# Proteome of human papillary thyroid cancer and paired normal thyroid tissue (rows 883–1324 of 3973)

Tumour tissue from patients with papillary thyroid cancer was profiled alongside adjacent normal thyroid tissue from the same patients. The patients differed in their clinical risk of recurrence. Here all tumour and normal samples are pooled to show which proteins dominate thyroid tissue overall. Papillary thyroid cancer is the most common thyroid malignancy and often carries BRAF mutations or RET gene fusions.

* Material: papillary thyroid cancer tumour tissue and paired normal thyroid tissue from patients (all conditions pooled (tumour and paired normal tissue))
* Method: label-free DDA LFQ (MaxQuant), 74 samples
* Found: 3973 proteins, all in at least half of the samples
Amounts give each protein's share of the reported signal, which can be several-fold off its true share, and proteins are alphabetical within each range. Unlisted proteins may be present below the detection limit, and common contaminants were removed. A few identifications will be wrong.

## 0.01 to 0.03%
gene,description
ABHD10,"Palmitoyl-protein thioesterase ABHD10, mitochondrial"
ACAA1,"3-ketoacyl-CoA thiolase, peroxisomal"
ACAD8,"Isobutyryl-CoA dehydrogenase, mitochondrial"
ACADS,"Short-chain specific acyl-CoA dehydrogenase, mitochondrial"
ACLY,ATP-citrate synthase
ACOT1,Acyl-coenzyme A thioesterase 1
ACOT9,"Acyl-coenzyme A thioesterase 9, mitochondrial"
ADD3,Gamma-adducin
AHSA1,Activator of 90 kDa heat shock protein ATPase homolog 1
ALCAM,CD166 antigen
AMBP,Protein AMBP
ANP32A,Acidic leucine-rich nuclear phosphoprotein 32 family member A
ANPEP,Aminopeptidase N
AP1B1,AP-1 complex subunit beta-1
APOC1,Apolipoprotein C-I
APOD,Apolipoprotein D
ARF4,ADP-ribosylation factor 4
ARF6,ADP-ribosylation factor 6
ARPC3,Actin-related protein 2/3 complex subunit 3
ATP2A1,Sarcoplasmic/endoplasmic reticulum calcium ATPase 1
BAZ1B,Tyrosine-protein kinase BAZ1B
CAB39,Calcium-binding protein 39
CACNA2D1,Voltage-dependent calcium channel subunit alpha-2/delta-1
CAMK2D,Calcium/calmodulin-dependent protein kinase type II subunit delta
CAPRIN1,Caprin-1
CAVIN2,Caveolae-associated protein 2
CBX3,Chromobox protein homolog 3
CCAR2,Cell cycle and apoptosis regulator protein 2
CD59,CD59 glycoprotein
CDC37,Hsp90 co-chaperone Cdc37
CDH1,Cadherin-1
CLIC4,Chloride intracellular channel protein 4
COL3A1,Collagen alpha-1(III) chain
COL5A1,Collagen alpha-1(V) chain
COX6C,Cytochrome c oxidase subunit 6C
CPNE3,Copine-3
CPPED1,Serine/threonine-protein phosphatase CPPED1
CTTN,Src substrate cortactin
DIAPH1,Protein diaphanous homolog 1
DPP3,Dipeptidyl peptidase 3
DPT,Dermatopontin
DYNC1LI2,Cytoplasmic dynein 1 light intermediate chain 2
DYNLRB1,Dynein light chain roadblock-type 1
EFEMP1,EGF-containing fibulin-like extracellular matrix protein 1
EIF3D,Eukaryotic translation initiation factor 3 subunit D
EIF3E,Eukaryotic translation initiation factor 3 subunit E
EIF3F,Eukaryotic translation initiation factor 3 subunit F
EIF3I,Eukaryotic translation initiation factor 3 subunit I
EIF4A3,Eukaryotic initiation factor 4A-III
EIF4G1,Eukaryotic translation initiation factor 4 gamma 1
EIF4G2,Eukaryotic translation initiation factor 4 gamma 2
ERH,Enhancer of rudimentary homolog
ERMP1,Endoplasmic reticulum metallopeptidase 1
ERO1A,ERO1-like protein alpha
ETFB,Electron transfer flavoprotein subunit beta
EVPL,Envoplakin
F9,Coagulation factor IX
FAH,Fumarylacetoacetase
FAM120A,Constitutive coactivator of PPAR-gamma-like protein 1
FARP1,"FERM, ARHGEF and pleckstrin domain-containing protein 1"
FARSA,Phenylalanine--tRNA ligase alpha subunit
FARSB,Phenylalanine--tRNA ligase beta subunit
FASN,Fatty acid synthase
FREM2,FRAS1-related extracellular matrix protein 2
GFPT1,Glutamine--fructose-6-phosphate aminotransferase [isomerizing] 1
GGCT,Gamma-glutamylcyclotransferase
GLB1,Beta-galactosidase
GLG1,Golgi apparatus protein 1
GMPR2,GMP reductase 2
GNAS,Guanine nucleotide-binding protein G(s) subunit alpha isoforms XLas
GOT1,"Aspartate aminotransferase, cytoplasmic"
GSPT1,Eukaryotic peptide chain release factor GTP-binding subunit ERF3A
GSTM3,Glutathione S-transferase Mu 3
H1-0,Histone H1.0
H1-10,Histone H1.10
H6PD,GDH/6PGL endoplasmic bifunctional protein
HDGF,Hepatoma-derived growth factor
HEBP2,Heme-binding protein 2
HIBADH,"3-hydroxyisobutyrate dehydrogenase, mitochondrial"
HLA-DRA,"HLA class II histocompatibility antigen, DR alpha chain"
HMGCL,"Hydroxymethylglutaryl-CoA lyase, mitochondrial"
HNRNPH3,Heterogeneous nuclear ribonucleoprotein H3
HPRT1,Hypoxanthine-guanine phosphoribosyltransferase
HSD17B12,Very-long-chain 3-oxoacyl-CoA reductase
HSPB6,Heat shock protein beta-6
HUWE1,E3 ubiquitin-protein ligase HUWE1
ICAM1,Intercellular adhesion molecule 1
IFI16,Gamma-interferon-inducible protein 16
IGF2R,Cation-independent mannose-6-phosphate receptor
IGHG4,Immunoglobulin heavy constant gamma 4
IGHV3-7/IGHV3-48/IGHV3-11/…,Immunoglobulin heavy variable 3-7
ILK,Scaffold protein ILK
IMPA1,Inositol monophosphatase 1
ISLR,Immunoglobulin superfamily containing leucine-rich repeat protein
ITGA1,Integrin alpha-1
JUP,Junction plakoglobin
KHDRBS1,"KH domain-containing, RNA-binding, signal transduction-associated protein 1"
KIAA1217,Sickle tail protein homolog
LETM1,Mitochondrial proton/calcium exchanger protein
LIMCH1,LIM and calponin homology domains-containing protein 1
LPP,Lipoma-preferred partner
LRRC47,Leucine-rich repeat-containing protein 47
LTF,Lactotransferrin
MACROH2A2,Core histone macro-H2A.2
MAPK1,Mitogen-activated protein kinase 1
MAPRE1,Microtubule-associated protein RP/EB family member 1
MARCKS,Myristoylated alanine-rich C-kinase substrate
MAT2A,S-adenosylmethionine synthase isoform type-2
MATN2,Matrilin-2
MB,Myoglobin
MED16,Mediator of RNA polymerase II transcription subunit 16
MESD,LRP chaperone MESD
MMS19,MMS19 nucleotide excision repair protein homolog
MPST,3-mercaptopyruvate sulfurtransferase
MT-ATP6,ATP synthase F(0) complex subunit a
MT-CO2,Cytochrome c oxidase subunit 2
MTCH2,Mitochondrial carrier homolog 2
MTPN,Myotrophin
MYDGF,Myeloid-derived growth factor
MYL1,"Myosin light chain 1/3, skeletal muscle isoform"
MYL6B,Myosin light chain 6B
MYO6,Unconventional myosin-VI
NACA,"Nascent polypeptide-associated complex subunit alpha, muscle-specific form"
NAMPT,Nicotinamide phosphoribosyltransferase
NCKAP1,Nck-associated protein 1
NDUFA4,Cytochrome c oxidase subunit NDUFA4
NDUFA5,NADH dehydrogenase [ubiquinone] 1 alpha subcomplex subunit 5
NDUFV1,"NADH dehydrogenase [ubiquinone] flavoprotein 1, mitochondrial"
NIF3L1,NIF3-like protein 1
NIPSNAP3A,Protein NipSnap homolog 3A
NIT2,Omega-amidase NIT2
NOP56,Nucleolar protein 56
NSFL1C,NSFL1 cofactor p47
NT5E,5'-nucleotidase
NUDC,Nuclear migration protein nudC
NUDT5,ADP-sugar pyrophosphatase
OPA1,"Dynamin-like GTPase OPA1, mitochondrial"
PAFAH1B3,Platelet-activating factor acetylhydrolase IB subunit alpha1
PCMT1,Protein-L-isoaspartate(D-aspartate) O-methyltransferase
PDCD4,Programmed cell death protein 4
PDCD6,Programmed cell death protein 6
PEA15,Astrocytic phosphoprotein PEA-15
PEPD,Xaa-Pro dipeptidase
PGRMC1,Membrane-associated progesterone receptor component 1
PITPNA,Phosphatidylinositol transfer protein alpha isoform
PITRM1,"Presequence protease, mitochondrial"
PRCP,Lysosomal Pro-X carboxypeptidase
PRDX4,Peroxiredoxin-4
PRKACB,cAMP-dependent protein kinase catalytic subunit beta
PRMT1,Protein arginine N-methyltransferase 1
PRXL2A,Peroxiredoxin-like 2A
PSMB10,Proteasome subunit beta type-10
PSMB3,Proteasome subunit beta type-3
PSMB9,Proteasome subunit beta type-9
PSMC1,26S proteasome regulatory subunit 4
PSMC3,26S proteasome regulatory subunit 6A
PSMC6,26S proteasome regulatory subunit 10B
PSMD5,26S proteasome non-ATPase regulatory subunit 5
PSMD6,26S proteasome non-ATPase regulatory subunit 6
PTGES3,Prostaglandin E synthase 3
PTMA,Prothymosin alpha
PUF60,Poly(U)-binding-splicing factor PUF60
QARS1,Glutamine--tRNA ligase
RAB1B/RAB1C,Ras-related protein Rab-1B
RAD50,DNA repair protein RAD50
RANBP1,Ran-specific GTPase-activating protein
RBBP7,Histone-binding protein RBBP7
RBM3,RNA-binding protein 3
RBMX,"RNA-binding motif protein, X chromosome"
RDH11,Retinol dehydrogenase 11
RO60,RNA-binding protein RO60
RPL13A,Large ribosomal subunit protein uL13
RPL18A,Large ribosomal subunit protein eL20
RPL21,Large ribosomal subunit protein eL21
RPL32,Large ribosomal subunit protein eL32
RPL9,Large ribosomal subunit protein uL6
RPS11,Small ribosomal subunit protein uS17
RPS15A,Small ribosomal subunit protein uS8
RPS21,Small ribosomal subunit protein eS21
RPS23,Small ribosomal subunit protein uS12
RPS6KA3,Ribosomal protein S6 kinase alpha-3
RSU1,Ras suppressor protein 1
RTN4,Reticulon-4
RUVBL2,RuvB-like 2
S100A1,Protein S100-A1
SACM1L,Phosphatidylinositol-3-phosphatase SAC1
SAE1,SUMO-activating enzyme subunit 1
SCCPDH,Saccharopine dehydrogenase-like oxidoreductase
SCFD1,Sec1 family domain-containing protein 1
SCRN2,Secernin-2
SEC61A1,Protein transport protein Sec61 subunit alpha isoform 1
SERBP1,SERPINE1 mRNA-binding protein 1
SERPINB9,Serpin B9
SF3A1,Splicing factor 3A subunit 1
SF3A3,Splicing factor 3A subunit 3
SHMT1,"Serine hydroxymethyltransferase, cytosolic"
SLC2A1,"Solute carrier family 2, facilitated glucose transporter member 1"
SMC1A,Structural maintenance of chromosomes protein 1A
SMC3,Structural maintenance of chromosomes protein 3
SMPDL3B,Acid sphingomyelinase-like phosphodiesterase 3b
SNRPN/SNRPB,Small nuclear ribonucleoprotein-associated protein N
SNTB2,Beta-2-syntrophin
SNX2,Sorting nexin-2
SNX5,Sorting nexin-5
SPCS2,Signal peptidase complex subunit 2
SRRT,Serrate RNA effector molecule homolog
SRSF7,Serine/arginine-rich splicing factor 7
SUN2,SUN domain-containing protein 2
SYK,Tyrosine-protein kinase SYK
TARS1,"Threonine--tRNA ligase 1, cytoplasmic"
TBCA,Tubulin-specific chaperone A
THRAP3,Thyroid hormone receptor-associated protein 3
TJP1,Tight junction protein 1
TKFC,Triokinase/FMN cyclase
TMOD3,Tropomodulin-3
TMPO,"Lamina-associated polypeptide 2, isoforms beta/gamma"
TNPO1,Transportin-1
TNS1,Tensin-1
TOR1AIP1,Torsin-1A-interacting protein 1
TPD52L2,Tumor protein D54
TPP2,Tripeptidyl-peptidase 2
TSN,Translin
TXNDC17,Thioredoxin domain-containing protein 17
TXNL1,Thioredoxin-like protein 1
UBE2N,Ubiquitin-conjugating enzyme E2 N
UBE2V2,Ubiquitin-conjugating enzyme E2 variant 2
UFM1,Ubiquitin-fold modifier 1
UGDH,UDP-glucose 6-dehydrogenase
UPF1,Regulator of nonsense transcripts 1
UQCRFS1/UQCRFS1P1,"Cytochrome b-c1 complex subunit Rieske, mitochondrial"
UQCRH/UQCRHL,"Cytochrome b-c1 complex subunit 6, mitochondrial"
VPS13C,Intermembrane lipid transfer protein VPS13C
VWF,von Willebrand factor

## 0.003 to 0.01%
gene_name,protein_name
ACAD9,"Complex I assembly factor ACAD9, mitochondrial"
ACADM,"Medium-chain specific acyl-CoA dehydrogenase, mitochondrial"
ACP1,Low molecular weight phosphotyrosine protein phosphatase
ACSL1,Long-chain-fatty-acid--CoA ligase 1
ACTL6A,Actin-like protein 6A
ADH1B,All-trans-retinol dehydrogenase [NAD(+)] ADH1B
ADSL,Adenylosuccinate lyase
AGL,Glycogen debranching enzyme
AIMP2,Aminoacyl tRNA synthase complex-interacting multifunctional protein 2
ALDH16A1,Aldehyde dehydrogenase family 16 member A1
ALDH5A1,"Succinate-semialdehyde dehydrogenase, mitochondrial"
ANK3,Ankyrin-3
ANP32B,Acidic leucine-rich nuclear phosphoprotein 32 family member B
AP3B1,AP-3 complex subunit beta-1
APOC3,Apolipoprotein C-III
ARAP1,"Arf-GAP with Rho-GAP domain, ANK repeat and PH domain-containing protein 1"
ARL6IP5,PRA1 family protein 3
ARPC1A,Actin-related protein 2/3 complex subunit 1A
ASPH,Aspartyl/asparaginyl beta-hydroxylase
ATAD3A,ATPase family AAA domain-containing protein 3A
ATL3,Atlastin-3
AZGP1,Zinc-alpha-2-glycoprotein
BCLAF1,Bcl-2-associated transcription factor 1
BPNT1,"3'(2'),5'-bisphosphate nucleotidase 1"
C11orf54,Ester hydrolase C11orf54
C4BPA,C4b-binding protein alpha chain
CBR3,Carbonyl reductase [NADPH] 3
CFI,Complement factor I
CHD4,Chromodomain-helicase-DNA-binding protein 4
CISD1,CDGSH iron-sulfur domain-containing protein 1
CLTA,Clathrin light chain A
COASY,Bifunctional coenzyme A synthase
CORO1B,Coronin-1B
COTL1,Coactosin-like protein
COX6A1,"Cytochrome c oxidase subunit 6A1, mitochondrial"
COX7A2,"Cytochrome c oxidase subunit 7A2, mitochondrial"
CPT2,"Carnitine O-palmitoyltransferase 2, mitochondrial"
CRABP1,Cellular retinoic acid-binding protein 1
CROCC,Rootletin
CRYL1,Lambda-crystallin homolog
CST3,Cystatin-C
CTBP1,C-terminal-binding protein 1
CTSH,Pro-cathepsin H
CUL3,Cullin-3
CYB5R1,NADH-cytochrome b5 reductase 1
CYC1,"Cytochrome c1, heme protein, mitochondrial"
CYRIB,CYFIP-related Rac1 interactor B
DCXR,L-xylulose reductase
DDAH2,Putative hydrolase DDAH2
DEK,Protein DEK
DIABLO,Diablo IAP-binding mitochondrial protein
DNAJA1,DnaJ homolog subfamily A member 1
DNAJC8,DnaJ homolog subfamily C member 8
DNPEP,Aspartyl aminopeptidase
DYNC1I2,Cytoplasmic dynein 1 intermediate chain 2
EFHD2,EF-hand domain-containing protein D2
EIF2S3/EIF2S3B,Eukaryotic translation initiation factor 2 subunit 3
EIF3H,Eukaryotic translation initiation factor 3 subunit H
EIF4A2,Eukaryotic initiation factor 4A-II
EIF4H,Eukaryotic translation initiation factor 4H
EIF5,Eukaryotic translation initiation factor 5
EMC1,ER membrane protein complex subunit 1
ENO2,Gamma-enolase
ENPP1,Ectonucleotide pyrophosphatase/phosphodiesterase family member 1
EPB41,Protein 4.1
EXOC4,Exocyst complex component 4
FAHD1,"Oxaloacetate tautomerase FAHD1, mitochondrial"
FAM3C,Protein FAM3C
FBXO38,F-box only protein 38
FERMT3,Fermitin family homolog 3
FLII,Protein flightless-1 homolog
FMOD,Fibromodulin
FUBP3,Far upstream element-binding protein 3
FUS,RNA-binding protein FUS
G3BP1,Ras GTPase-activating protein-binding protein 1
GBE1,"1,4-alpha-glucan-branching enzyme"
GBP1,Guanylate-binding protein 1
GFUS,GDP-L-fucose synthase
GLS,"Glutaminase kidney isoform, mitochondrial"
GMFB,Glia maturation factor beta
GMPPA,Mannose-1-phosphate guanylyltransferase regulatory subunit alpha
GMPS,GMP synthase [glutamine-hydrolyzing]
GNA11,Guanine nucleotide-binding protein subunit alpha-11
GOLGA4,Golgin subfamily A member 4
GPD1L,Glycerol-3-phosphate dehydrogenase 1-like protein
GPX4,Phospholipid hydroperoxide glutathione peroxidase GPX4
GSTM1,Glutathione S-transferase Mu 1
H3C15,Histone H3.2
HAGH,"Hydroxyacylglutathione hydrolase, mitochondrial"
HM13,Signal peptide peptidase
HSDL2,Hydroxysteroid dehydrogenase-like protein 2
HSPH1,Heat shock protein 105 kDa
IAH1,Isoamyl acetate-hydrolyzing esterase 1 homolog
IFITM3,Interferon-induced transmembrane protein 3
IGKV3-11/IGKV3D-11,Immunoglobulin kappa variable 3-11
IMPDH2,Inosine-5'-monophosphate dehydrogenase 2
ITGA3,Integrin alpha-3
ITPR1,"Inositol 1,4,5-trisphosphate-gated calcium channel ITPR1"
JCHAIN,Immunoglobulin J chain
KARS1,Lysine--tRNA ligase
LGMN,Legumain
LPCAT2,Lysophosphatidylcholine acyltransferase 2
LRBA,Lipopolysaccharide-responsive and beige-like anchor protein
LRPAP1,Alpha-2-macroglobulin receptor-associated protein
LRRFIP1,Leucine-rich repeat flightless-interacting protein 1
LSM8,U6 snRNA-associated Sm-like protein LSm8
LUC7L2,Putative RNA-binding protein Luc7-like 2
MACROD1,ADP-ribose glycohydrolase MACROD1
MAGOHB,Protein mago nashi homolog 2
MANF,Mesencephalic astrocyte-derived neurotrophic factor
MARCKSL1,MARCKS-related protein
MCMBP,Mini-chromosome maintenance complex-binding protein
MFGE8,Lactadherin
MGST3,"Glutathione S-transferase 3, mitochondrial"
MRC2,C-type mannose receptor 2
MRPL12,Large ribosomal subunit protein bL12m
MUC16,Mucin-16
MYL9,Myosin regulatory light polypeptide 9
MYO1B,Unconventional myosin-Ib
NAPA,Alpha-soluble NSF attachment protein
NAXD,ATP-dependent (S)-NAD(P)H-hydrate dehydratase
NDUFA9,"NADH dehydrogenase [ubiquinone] 1 alpha subcomplex subunit 9, mitochondrial"
NDUFAB1,"Acyl carrier protein, mitochondrial"
NDUFV2,"NADH dehydrogenase [ubiquinone] flavoprotein 2, mitochondrial"
NHERF1,Na(+)/H(+) exchange regulatory cofactor NHE-RF1
NIBAN1,Protein Niban 1
NIT1,Deaminated glutathione amidase
NOMO2/NOMO3,BOS complex subunit NOMO2
NUCB2,Nucleobindin-2
NUP93,Nuclear pore complex protein Nup93
OCIAD1,OCIA domain-containing protein 1
PACSIN2,Protein kinase C and casein kinase substrate in neurons protein 2
PAICS,Bifunctional phosphoribosylaminoimidazole carboxylase/phosphoribosylaminoimidazole succinocarboxamide synthetase
PBXIP1,Pre-B-cell leukemia transcription factor-interacting protein 1
PCCA,"Propionyl-CoA carboxylase alpha chain, mitochondrial"
PDIA5,Protein disulfide-isomerase A5
PECAM1,Platelet endothelial cell adhesion molecule
PEF1,Peflin
PGM3,Phosphoacetylglucosamine mutase
PHPT1,14 kDa phosphohistidine phosphatase
PLVAP,Plasmalemma vesicle-associated protein
PNPO,Pyridoxine-5'-phosphate oxidase
PPP2R2A,Serine/threonine-protein phosphatase 2A 55 kDa regulatory subunit B alpha isoform
PRKAG1,5'-AMP-activated protein kinase subunit gamma-1
PRKAR1A,cAMP-dependent protein kinase type I-alpha regulatory subunit
PRRC1,Protein PRRC1
PSIP1,PC4 and SFRS1-interacting protein
PSMA4,Proteasome subunit alpha type-4
PSMB8,Proteasome subunit beta type-8
PSMD12,26S proteasome non-ATPase regulatory subunit 12
PTPN11,Tyrosine-protein phosphatase non-receptor type 11
PTPRM,Receptor-type tyrosine-protein phosphatase mu
PTRHD1,Putative peptidyl-tRNA hydrolase PTRHD1
RAB18,Ras-related protein Rab-18
RBBP9,Serine hydrolase RBBP9
RBM39,RNA-binding protein 39
RDX,Radixin
RECQL,ATP-dependent DNA helicase Q1
RNASET2,Ribonuclease T2
RNF213,E3 ubiquitin-protein ligase RNF213
RPA1,Replication protein A 70 kDa DNA-binding subunit
RPL36,Large ribosomal subunit protein eL36
RPS27L,Ribosomal protein eS27-like
RPS5,Small ribosomal subunit protein uS7
RTN4RL2,Reticulon-4 receptor-like 2
SAFB2,Scaffold attachment factor B2
SAMM50,Sorting and assembly machinery component 50 homolog
SCP2,Sterol carrier protein 2
SCPEP1,Retinoid-inducible serine carboxypeptidase
SCRN1,Secernin-1
SEC24C,Protein transport protein Sec24C
SFXN1,Sideroflexin-1
SHMT2,"Serine hydroxymethyltransferase, mitochondrial"
SKIC3,Superkiller complex protein 3
SLC25A5,ADP/ATP translocase 2
SMAP2,Stromal membrane-associated protein 2
SMARCA2,SWI/SNF-related matrix-associated actin-dependent regulator of chromatin subfamily A member 2
SNX3,Sorting nexin-3
SORBS2,Sorbin and SH3 domain-containing protein 2
SRP14,Signal recognition particle 14 kDa protein
SSR1,Translocon-associated protein subunit alpha
STRAP,Serine-threonine kinase receptor-associated protein
STX7,Syntaxin-7
SURF4,Surfeit locus protein 4
SYPL1,Synaptophysin-like protein 1
TAF15,TATA-binding protein-associated factor 2N
TFF3,Trefoil factor 3
TMED7,Transmembrane emp24 domain-containing protein 7
TMX4,Thioredoxin-related transmembrane protein 4
TOP1,DNA topoisomerase 1
TOP2B,DNA topoisomerase 2-beta
TPD52,Tumor protein D52
TPMT,Thiopurine S-methyltransferase
TPSAB1/TPSB2,Tryptase alpha/beta-1
TRIM25,E3 ubiquitin/ISG15 ligase TRIM25
TSNAX,Translin-associated protein X
TUBA1C,Tubulin alpha-1C chain
TUBA4A,Tubulin alpha-4A chain
TUBB6,Tubulin beta-6 chain
TWF2,Twinfilin-2
U2AF1,Splicing factor U2AF 35 kDa subunit
UACA,Uveal autoantigen with coiled-coil domains and ankyrin repeats
UBA2,SUMO-activating enzyme subunit 2
UBA3,NEDD8-activating enzyme E1 catalytic subunit
UBR4,E3 ubiquitin-protein ligase UBR4
USP7,Ubiquitin carboxyl-terminal hydrolase 7
VAPA,Vesicle-associated membrane protein-associated protein A
VASP,Vasodilator-stimulated phosphoprotein
WDR11,WD repeat-containing protein 11